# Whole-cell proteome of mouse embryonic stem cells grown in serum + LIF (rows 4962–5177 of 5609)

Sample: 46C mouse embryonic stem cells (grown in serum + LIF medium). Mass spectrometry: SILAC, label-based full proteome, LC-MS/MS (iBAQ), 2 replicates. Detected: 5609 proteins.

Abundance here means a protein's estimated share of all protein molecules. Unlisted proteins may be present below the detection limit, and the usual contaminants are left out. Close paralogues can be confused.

gene,abundance (ppm),seen in
Fancd2,2,2/2
Rap1gap,2,1/2
Tbc1d8,2,2/2
Exoc6b,2,2/2
Uxt,2,2/2
Akap13,2,2/2
Mtrr,2,2/2
Tdrd12,2,2/2
Vti1a,1.9,2/2
Sipa1l2,1.9,2/2
Atp9b,1.9,2/2
Prkd3,1.9,1/2
Gli2,1.9,2/2
Lpar1,1.9,2/2
Dsp,1.9,2/2
Tti2,1.9,2/2
Rnf8,1.9,2/2
Pgm2l1,1.9,2/2
Ulk3,1.9,2/2
Ckap2l,1.9,2/2
Mipol1,1.9,2/2
Capn7,1.9,2/2
Camsap1,1.9,2/2
Fyco1,1.9,2/2
Smg5,1.9,2/2
Ep400,1.9,2/2
Tia1,1.9,2/2
Acbd6,1.9,2/2
Alkbh3,1.9,2/2
Ankrd13a,1.9,2/2
Ogfr,1.9,2/2
Smad3,1.9,2/2
Kdm6a,1.9,2/2
Cnnm3,1.9,2/2
Atmin,1.9,2/2
Cdan1,1.9,2/2
Mtus1,1.9,2/2
Slc39a4,1.9,2/2
Lypla2,1.8,2/2
Ppm1l,1.8,2/2
Mtmr14,1.8,2/2
Kdm1b,1.8,2/2
Mrpl30,1.8,2/2
Gbe1,1.8,2/2
Atp7a,1.8,2/2
Cant1,1.8,2/2
Epb41l5,1.8,2/2
Pex1,1.8,2/2
Timm29,1.8,1/2
Znf48,1.8,2/2
Sec61a2,1.8,1/2
Tmem126b,1.8,2/2
Acss1,1.8,2/2
Cox15,1.8,1/2
Pik3c2a,1.8,2/2
Arfip2,1.8,1/2
Sar1a,1.8,2/2
Rasa3,1.8,2/2
Ccdc14,1.8,2/2
Sin3b,1.8,2/2
Suv39h1,1.8,2/2
Kctd9,1.8,2/2
Pyroxd1,1.8,2/2
Gatad1,1.8,2/2
Hap1,1.8,2/2
Srxn1,1.8,1/2
Rbl2,1.8,1/2
Ncor1,1.8,2/2
Sirt6,1.8,2/2
Cry1,1.8,2/2
Myh4/Myh1/Myh8/…,1.8,2/2
Smarca1,1.7,2/2
Apba3,1.7,2/2
Chuk,1.7,2/2
Tsc1,1.7,2/2
Slc39a10,1.7,2/2
Rchy1,1.7,2/2
Znrf2,1.7,1/2
Cep170,1.7,2/2
Radil,1.7,2/2
Apex2,1.7,2/2
Setd2,1.7,2/2
Ppfia2,1.7,2/2
Atp11c,1.7,2/2
Thap4,1.7,2/2
Ubac1,1.7,2/2
Unk,1.7,2/2
Syne2,1.7,2/2
Cep78,1.7,2/2
Osbpl8,1.7,2/2
Hykk,1.7,2/2
Apbb2,1.7,2/2
Tbc1d5,1.7,2/2
Lmtk2,1.7,2/2
Tpst1,1.7,2/2
Dync2li1,1.7,2/2
Itprid2,1.7,2/2
Lrrc8a,1.7,2/2
Myo9b,1.6,2/2
Bach1,1.6,2/2
Mecp2,1.6,2/2
Pygl,1.6,2/2
Acsl5,1.6,2/2
Maco1,1.6,2/2
Itpka,1.6,2/2
Six4,1.6,2/2
Herc2,1.6,2/2
Spindoc,1.6,2/2
Lpin1/Lpin2,1.6,2/2
Uqcc4,1.6,2/2
Dgka,1.6,2/2
Coq5,1.6,2/2
Ehbp1,1.6,2/2
Eps8l2,1.6,2/2
Cmip,1.6,2/2
Kif18a,1.6,2/2
Znf654,1.6,2/2
Eml3,1.6,2/2
Kmt5c,1.6,2/2
Aagab,1.6,2/2
Ttn,1.6,2/2
Pde5a,1.6,2/2
Lin54,1.6,2/2
Cercam,1.6,2/2
Talpid3,1.6,2/2
Kdm2a,1.6,2/2
Otud7b,1.6,2/2
Slc25a35,1.6,2/2
Sel1l,1.6,2/2
Dennd6a,1.6,2/2
Phkg2,1.6,2/2
Sufu,1.5,2/2
Tbc1d9b,1.5,2/2
Spg11,1.5,2/2
Selenbp2/Selenbp1,1.5,2/2
Kif13a,1.5,2/2
Ap1g2,1.5,2/2
Hmgn5,1.5,2/2
Tomm40l,1.5,2/2
Sdcbp2,1.5,1/2
Ipo13,1.5,2/2
Sphk2,1.5,2/2
Ralgps2,1.5,2/2
Zzz3,1.5,2/2
Epb41l3,1.5,2/2
Smurf2,1.5,2/2
Ift80,1.5,2/2
Alas1,1.5,2/2
Rtn4ip1,1.5,2/2
Anxa8,1.5,1/2
Heatr5b,1.5,2/2
Fech,1.5,2/2
Adam17,1.5,2/2
Mis18bp1,1.5,2/2
Wwp2,1.5,2/2
Uhrf2,1.5,2/2
Abtb1,1.5,2/2
Kmt2d,1.5,2/2
Fanca,1.5,2/2
Ninl,1.5,2/2
Synj1,1.5,2/2
Odr4,1.5,2/2
Smad1/Smad5,1.5,2/2
Traf4,1.5,2/2
Dlc1,1.5,2/2
Arap1,1.5,2/2
Svil,1.4,2/2
Ift81,1.4,2/2
Tars3,1.4,2/2
Gtpbp6,1.4,2/2
Gan,1.4,2/2
Tnks2,1.4,2/2
Ikbkg,1.4,2/2
Znf518b,1.4,2/2
Ranbp17,1.4,2/2
Specc1l,1.4,2/2
Pik3r2,1.4,2/2
Abr,1.4,2/2
Mical3,1.4,2/2
Coq4,1.4,2/2
Sfmbt2,1.4,2/2
Plekha8,1.4,2/2
Igsf8,1.4,2/2
Nf1,1.4,2/2
Depdc5,1.4,2/2
Atp2b4,1.4,2/2
Smg1,1.4,2/2
Map7,1.4,2/2
Man2c1,1.4,2/2
Spart,1.4,2/2
R3hcc1l,1.4,2/2
Spryd7,1.4,1/2
Paat,1.4,2/2
Ldb1/Ldb2,1.4,2/2
Patj,1.4,2/2
Clip2,1.4,2/2
Eppk1,1.4,2/2
Lpcat4,1.4,2/2
Vps54,1.4,2/2
Ubr1,1.4,2/2
Slc12a4,1.4,2/2
Prkdc,1.4,2/2
Ndel1,1.4,2/2
Slc9a1,1.4,2/2
Rapgef2,1.4,2/2
Tgfbr1,1.4,2/2
Fgd5,1.4,2/2
Zfyve26,1.4,2/2
Rnf14,1.4,2/2
Egln1,1.4,2/2
Tpp1,1.4,2/2
Atp6v0a2,1.4,2/2
Slc26a2,1.4,1/2
Ercc2,1.3,2/2
Tep1,1.3,2/2
Acox1,1.3,2/2